## mew Integrin alpha-PS1 in Drosophila melanogaster

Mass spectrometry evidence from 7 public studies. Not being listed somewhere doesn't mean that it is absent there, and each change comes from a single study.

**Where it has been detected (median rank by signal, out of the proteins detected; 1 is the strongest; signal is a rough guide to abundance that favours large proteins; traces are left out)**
- larva	rank 2000 of 5100 (2 studies, 1900 to 2100)
- prepupa	rank 3000 of 6900 (1 study)
- head	rank 3100 of 5300 (3 studies, 1400 to 4800)

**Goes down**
- dissected guts of adult female Drosophila melanogaster | P. entomophila infection (16 h) vs uninfected | 1.5× (n=5)

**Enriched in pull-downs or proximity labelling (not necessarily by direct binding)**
- streptavidin pull-downs of biotinylated proteins from flies with pan-neuronal expression of TurboID-Rab2 | active TurboID-Rab2 Q65L vs inactive TurboID-Rab2 S20N | 3.7× (n=4)